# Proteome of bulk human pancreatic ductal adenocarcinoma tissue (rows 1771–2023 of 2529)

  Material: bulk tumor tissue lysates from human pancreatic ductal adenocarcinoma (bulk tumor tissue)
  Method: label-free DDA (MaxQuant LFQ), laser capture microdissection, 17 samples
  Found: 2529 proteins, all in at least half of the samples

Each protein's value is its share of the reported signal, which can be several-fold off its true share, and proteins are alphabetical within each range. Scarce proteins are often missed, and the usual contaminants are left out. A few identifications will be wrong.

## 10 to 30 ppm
gene	accession	name
ABCD3	P28288	ATP-binding cassette sub-family D member 3
ACADS	P16219	Short-chain specific acyl-CoA dehydrogenase, mitochondrial
ACAT2	Q9BWD1	Acetyl-CoA acetyltransferase, cytosolic
ACIN1	Q9UKV3	Apoptotic chromatin condensation inducer in the nucleus
ACOT7	O00154	Cytosolic acyl coenzyme A thioester hydrolase
ACTL6A/ACTL6B	O96019	Actin-like protein 6A
ADK	P55263	Adenosine kinase
ADPRS	Q9NX46	ADP-ribosylhydrolase ARH3
AFG3L2	Q9Y4W6	Mitochondrial inner membrane m-AAA protease component AFG3L2
AGL	P35573	Glycogen debranching enzyme
AK3	Q9UIJ7	GTP:AMP phosphotransferase AK3, mitochondrial
ALDH1A3	P47895	Retinaldehyde dehydrogenase 3
ALDH4A1	P30038	Delta-1-pyrroline-5-carboxylate dehydrogenase, mitochondrial
ALDOB	P05062	Fructose-bisphosphate aldolase B
ALOX5	P09917	Polyunsaturated fatty acid 5-lipoxygenase
AMPD2	Q01433	AMP deaminase 2
AP1G1	O43747	AP-1 complex subunit gamma-1
AP1M2	Q9Y6Q5	AP-1 complex subunit mu-2
APOOL	Q6UXV4	MICOS complex subunit MIC27
ARFGAP1	Q8N6T3	ADP-ribosylation factor GTPase-activating protein 1
ARFGAP2	Q8N6H7	ADP-ribosylation factor GTPase-activating protein 2
ARFGAP3	Q9NP61	ADP-ribosylation factor GTPase-activating protein 3
ARFGEF1	Q9Y6D6	Brefeldin A-inhibited guanine nucleotide-exchange protein 1
ARHGAP18	Q8N392	Rho GTPase-activating protein 18
ARHGEF1	Q92888	Rho guanine nucleotide exchange factor 1
ASL	P04424	Argininosuccinate lyase
ATP2A3	Q93084	Sarcoplasmic/endoplasmic reticulum calcium ATPase 3
ATP6V1H	Q9UI12	V-type proton ATPase subunit H
ATXN2L	Q8WWM7	Ataxin-2-like protein
BAG6	P46379	Large proline-rich protein BAG6
BDH2	Q9BUT1	Dehydrogenase/reductase SDR family member 6
C11orf54	Q9H0W9	Ester hydrolase C11orf54
CAB39	Q9Y376	Calcium-binding protein 39
CARM1	Q86X55	Histone-arginine methyltransferase CARM1
CCDC22	O60826	Coiled-coil domain-containing protein 22
CD5L	O43866	CD5 antigen-like
CIB1	Q99828	Calcium and integrin-binding protein 1
CIRBP	Q14011	Cold-inducible RNA-binding protein
CISD2	Q8N5K1	CDGSH iron-sulfur domain-containing protein 2
CKAP5	Q14008	Cytoskeleton-associated protein 5
CLIP1	P30622	CAP-Gly domain-containing linker protein 1
CNBP	P62633	CCHC-type zinc finger nucleic acid binding protein
CNOT1	A5YKK6	CCR4-NOT transcription complex subunit 1
CNPY3	Q9BT09	Protein canopy homolog 3
COASY	Q13057	Bifunctional coenzyme A synthase
COL10A1	Q03692	Collagen alpha-1(X) chain
COL8A1	P27658	Collagen alpha-1(VIII) chain
COPS2	P61201	COP9 signalosome complex subunit 2
COPS6	Q7L5N1	COP9 signalosome complex subunit 6
CPE	P16870	Carboxypeptidase E
CSK/MATK	P41240	Tyrosine-protein kinase CSK
CTBP2	P56545	C-terminal-binding protein 2
CUTA	O60888	Protein CutA
CZIB	Q9NWV4	CXXC motif containing zinc binding protein
DBI	P07108	Acyl-CoA-binding protein
DCTD	P32321	Deoxycytidylate deaminase
DDX46	Q7L014	Probable ATP-dependent RNA helicase DDX46
DERA	Q9Y315	Deoxyribose-phosphate aldolase
DKC1	O60832	H/ACA ribonucleoprotein complex subunit DKC1
DLG1/DLG2	Q12959	Disks large homolog 1
DNAJB1	P25685	DnaJ homolog subfamily B member 1
DNAJC10	Q8IXB1	DnaJ homolog subfamily C member 10
DNAJC13	O75165	DnaJ homolog subfamily C member 13
DNPH1	O43598	5-hydroxymethyl-dUMP N-hydrolase
DPEP1	P16444	Dipeptidase 1
DPYD	Q12882	Dihydropyrimidine dehydrogenase [NADP(+)]
DRG1	Q9Y295	Developmentally-regulated GTP-binding protein 1
DUT	P33316	Deoxyuridine 5'-triphosphate nucleotidohydrolase, mitochondrial
EIF1/EIF1B	P41567	Eukaryotic translation initiation factor 1
EIF3H	O15372	Eukaryotic translation initiation factor 3 subunit H
EIF5B	O60841	Eukaryotic translation initiation factor 5B
ENTPD1	P49961	Ectonucleoside triphosphate diphosphohydrolase 1
EPN1	Q9Y6I3	Epsin-1
EPS15	P42566	Epidermal growth factor receptor substrate 15
ERLEC1	Q96DZ1	Endoplasmic reticulum lectin 1
ETFDH	Q16134	Electron transfer flavoprotein-ubiquinone oxidoreductase, mitochondrial
F11R	Q9Y624	Junctional adhesion molecule A
F9	P00740	Coagulation factor IX
FAM3C	Q92520	Protein FAM3C
FARSA	Q9Y285	Phenylalanine--tRNA ligase alpha subunit
FCGR3A	P08637	Low affinity immunoglobulin gamma Fc region receptor III-A
FGD4	Q96M96	FYVE, RhoGEF and PH domain-containing protein 4
FKBP11	Q9NYL4	Peptidyl-prolyl cis-trans isomerase FKBP11
FKBP15	Q5T1M5	FK506-binding protein 15
FKBP7	Q9Y680	Peptidyl-prolyl cis-trans isomerase FKBP7
GGH	Q92820	Gamma-glutamyl hydrolase
GLIPR2	Q9H4G4	Golgi-associated plant pathogenesis-related protein 1
GLUL	P15104	Glutamine synthetase
GMFB	P60983	Glia maturation factor beta
GNS	P15586	N-acetylglucosamine-6-sulfatase
GOLGA2	Q08379	Golgin subfamily A member 2
GOLGA5	Q8TBA6	Golgin subfamily A member 5
GPRC5A	Q8NFJ5	Retinoic acid-induced protein 3
GPS1	Q13098	COP9 signalosome complex subunit 1
GRPEL1	Q9HAV7	GrpE protein homolog 1, mitochondrial
GSTA1/GSTA2/GSTA3/…	P08263	Glutathione S-transferase A1
GUK1	Q16774	Guanylate kinase
GUSB	P08236	Beta-glucuronidase
HDHD3	Q9BSH5	Haloacid dehalogenase-like hydrolase domain-containing protein 3
HIBCH	Q6NVY1	3-hydroxyisobutyryl-CoA hydrolase, mitochondrial
HINT2	Q9BX68	Adenosine 5'-monophosphoramidase HINT2
HMGCL	P35914	Hydroxymethylglutaryl-CoA lyase, mitochondrial
HMOX2	P30519	Heme oxygenase 2
IAH1	Q2TAA2	Isoamyl acetate-hydrolyzing esterase 1 homolog
IGHV3-9	P01782	Immunoglobulin heavy variable 3-9
IGHV5-51	A0A0C4DH38	Immunoglobulin heavy variable 5-51
IGKV2-24	A0A0C4DH68	Immunoglobulin kappa variable 2-24
IL18	Q14116	Interleukin-18
ILVBL	A1L0T0	2-hydroxyacyl-CoA lyase 2
ISOC1	Q96CN7	Isochorismatase domain-containing protein 1
ITGA5	P08648	Integrin alpha-5
KPNA3	O00505	Importin subunit alpha-4
LAMA2	P24043	Laminin subunit alpha-2
LAMP2	P13473	Lysosome-associated membrane glycoprotein 2
LRBA	P50851	Lipopolysaccharide-responsive and beige-like anchor protein
LSM2	Q9Y333	U6 snRNA-associated Sm-like protein LSm2
LSM8	O95777	U6 snRNA-associated Sm-like protein LSm8
LYN	P07948	Tyrosine-protein kinase Lyn
MAPK14	Q16539	Mitogen-activated protein kinase 14
MAPRE2	Q15555	Microtubule-associated protein RP/EB family member 2
MARCKSL1	P49006	MARCKS-related protein
MCAM	P43121	Cell surface glycoprotein MUC18
METAP2	P50579	Methionine aminopeptidase 2
MRPL12	P52815	Large ribosomal subunit protein bL12m
MRTO4	Q9UKD2	mRNA turnover protein 4 homolog
MTARC2/MTARC1	Q969Z3	Mitochondrial amidoxime reducing component 2
MYG1	Q9HB07	MYG1 exonuclease
MYO1F	O00160	Unconventional myosin-If
NAT10	Q9H0A0	RNA cytidine acetyltransferase
NCF1/NCF1B/NCF1C	P14598	Neutrophil cytosol factor 1
NCF2	P19878	Neutrophil cytosol factor 2
NCKAP1	Q9Y2A7	Nck-associated protein 1
NCLN	Q969V3	BOS complex subunit NCLN
NDRG2	Q9UN36	Protein NDRG2
NDUFA12	Q9UI09	NADH dehydrogenase [ubiquinone] 1 alpha subcomplex subunit 12
NDUFA13	Q9P0J0	NADH dehydrogenase [ubiquinone] 1 alpha subcomplex subunit 13
NDUFA2	O43678	NADH dehydrogenase [ubiquinone] 1 alpha subcomplex subunit 2
NDUFS4	O43181	NADH dehydrogenase [ubiquinone] iron-sulfur protein 4, mitochondrial
NDUFS6	O75380	NADH dehydrogenase [ubiquinone] iron-sulfur protein 6, mitochondrial
NIPSNAP1	Q9BPW8	Protein NipSnap homolog 1
NMI	Q13287	N-myc-interactor
NPNT	Q6UXI9	Nephronectin
NSUN2	Q08J23	RNA cytosine C(5)-methyltransferase NSUN2
NT5C2	P49902	Cytosolic purine 5'-nucleotidase
OMD	Q99983	Osteomodulin
OXSR1	O95747	Serine/threonine-protein kinase OSR1
PARP9	Q8IXQ6	Protein mono-ADP-ribosyltransferase PARP9
PBXIP1	Q96AQ6	Pre-B-cell leukemia transcription factor-interacting protein 1
PCCB	P05166	Propionyl-CoA carboxylase beta chain, mitochondrial
PCNP	Q8WW12	PEST proteolytic signal-containing nuclear protein
PDCD4	Q53EL6	Programmed cell death protein 4
PDLIM2	Q96JY6	PDZ and LIM domain protein 2
PEA15	Q15121	Astrocytic phosphoprotein PEA-15
PFDN1	O60925	Prefoldin subunit 1
PGLYRP1	O75594	Peptidoglycan recognition protein 1
PHF5A	Q7RTV0	PHD finger-like domain-containing protein 5A
PHLDB1	Q86UU1	Pleckstrin homology-like domain family B member 1
PITHD1	Q9GZP4	PITH domain-containing protein 1
PITPNA	Q00169	Phosphatidylinositol transfer protein alpha isoform
PLD3	Q8IV08	5'-3' exonuclease PLD3
PLP2	Q04941	Proteolipid protein 2
PLPBP	O94903	Pyridoxal phosphate homeostasis protein
PLXDC2	Q6UX71	Plexin domain-containing protein 2
POFUT1	Q9H488	GDP-fucose protein O-fucosyltransferase 1
PPFIBP1	Q86W92	Liprin-beta-1
PPM1A	P35813	Protein phosphatase 1A
PPME1	Q9Y570	Protein phosphatase methylesterase 1
PRKAA1	Q13131	5'-AMP-activated protein kinase catalytic subunit alpha-1
PRKAG1/PRKAG2	P54619	5'-AMP-activated protein kinase subunit gamma-1
PRKCA/PRKCG	P17252	Protein kinase C alpha type
PRKCD	Q05655	Protein kinase C delta type
PROS1	P07225	Vitamin K-dependent protein S
PRRC1	Q96M27	Protein PRRC1
PRSS2	P07478	Trypsin-2
PSIP1	O75475	PC4 and SFRS1-interacting protein
PTGFRN	Q9P2B2	Prostaglandin F2 receptor negative regulator
PTPN23	Q9H3S7	Tyrosine-protein phosphatase non-receptor type 23
PXN	P49023	Paxillin
RAB31	Q13636	Ras-related protein Rab-31
RAB3GAP1	Q15042	Rab3 GTPase-activating protein catalytic subunit
RAB3GAP2	Q9H2M9	Rab3 GTPase-activating protein non-catalytic subunit
RAE1	P78406	mRNA export factor RAE1
RANBP3	Q9H6Z4	Ran-binding protein 3
RAP1A	P62834	Ras-related protein Rap-1A
RBM8A	Q9Y5S9	RNA-binding protein 8A
RDX	P35241	Radixin
RELA	Q04206	Transcription factor p65
RHOT2	Q8IXI1	Mitochondrial Rho GTPase 2
ROCK1	Q13464	Rho-associated protein kinase 1
RPA1	P27694	Replication protein A 70 kDa DNA-binding subunit
RPL35	P42766	Large ribosomal subunit protein uL29
RPRD1B	Q9NQG5	Regulation of nuclear pre-mRNA domain-containing protein 1B
SAMM50	Q9Y512	Sorting and assembly machinery component 50 homolog
SCAMP1	O15126	Secretory carrier-associated membrane protein 1
SCAMP3	O14828	Secretory carrier-associated membrane protein 3
SCG2	P13521	Secretogranin-2
SEL1L	Q9UBV2	Protein sel-1 homolog 1
SEPTIN6	Q14141	Septin-6
SERPINA5	P05154	Plasma serine protease inhibitor
SF3B5	Q9BWJ5	Splicing factor 3B subunit 5
SF3B6	Q9Y3B4	Splicing factor 3B subunit 6
SGPL1	O95470	Sphingosine-1-phosphate lyase 1
SH3KBP1	Q96B97	SH3 domain-containing kinase-binding protein 1
SHTN1	A0MZ66	Shootin-1
SKIC8	Q9GZS3	Superkiller complex protein 8
SLC12A2/SLC12A1	P55011	Solute carrier family 12 member 2
SLC44A1	Q8WWI5	Choline transporter-like protein 1
SLPI	P03973	Antileukoproteinase
SMC1A	Q14683	Structural maintenance of chromosomes protein 1A
SMU1	Q2TAY7	WD40 repeat-containing protein SMU1
SNRNP40	Q96DI7	U5 small nuclear ribonucleoprotein 40 kDa protein
SP100/SP140L	P23497	Nuclear autoantigen Sp-100
SPCS3	P61009	Signal peptidase complex subunit 3
SQSTM1	Q13501	Sequestosome-1
SRP68	Q9UHB9	Signal recognition particle subunit SRP68
SRSF9	Q13242	Serine/arginine-rich splicing factor 9
SSRP1	Q08945	FACT complex subunit SSRP1
STARD10	Q9Y365	START domain-containing protein 10
STAT6	P42226	Signal transducer and activator of transcription 6
STAU1	O95793	Double-stranded RNA-binding protein Staufen homolog 1
STK3	Q13188	Serine/threonine-protein kinase 3
STXBP3	O00186	Syntaxin-binding protein 3
SULF1	Q8IWU6	Extracellular sulfatase Sulf-1
SUN1	O94901	SUN domain-containing protein 1
SYNE2	Q8WXH0	Nesprin-2
TBXAS1	P24557	Thromboxane-A synthase
TCERG1/TCERG1L	O14776	Transcription elongation regulator 1
TFF1	P04155	Trefoil factor 1
THBS4	P35443	Thrombospondin-4
TOLLIP	Q9H0E2	Toll-interacting protein
TOMM22	Q9NS69	Mitochondrial import receptor subunit TOM22 homolog
TOP2B	Q02880	DNA topoisomerase 2-beta
TRA2B	P62995	Transformer-2 protein homolog beta
TRAM1	Q15629	Translocating chain-associated membrane protein 1
TRIM47	Q96LD4	E3 ubiquitin-protein ligase TRIM47
TRIP10	Q15642	Cdc42-interacting protein 4
UACA	Q9BZF9	Uveal autoantigen with coiled-coil domains and ankyrin repeats
UBA2	Q9UBT2	SUMO-activating enzyme subunit 2
UBA3	Q8TBC4	NEDD8-activating enzyme E1 catalytic subunit
UBE2D3/UBE2D2/UBE2D4/…	P61077	Ubiquitin-conjugating enzyme E2 D3
UBE2Z	Q9H832	Ubiquitin-conjugating enzyme E2 Z
UBTF	P17480	Nucleolar transcription factor 1
UMPS	P11172	Uridine 5'-monophosphate synthase
UQCRH/UQCRHL	P07919	Cytochrome b-c1 complex subunit 6, mitochondrial
VAC14	Q08AM6	Protein VAC14 homolog
VPS26B	Q4G0F5	Vacuolar protein sorting-associated protein 26B
VPS4A	Q9UN37	Vacuolar protein sorting-associated protein 4A
VTA1	Q9NP79	Vacuolar protein sorting-associated protein VTA1 homolog
WDR5	P61964	WD repeat-containing protein 5
YAP1	P46937	Transcriptional coactivator YAP1
YKT6	O15498	Synaptobrevin homolog YKT6
ZFPL1	O95159	Zinc finger protein-like 1
ZNF185	O15231	Zinc finger protein 185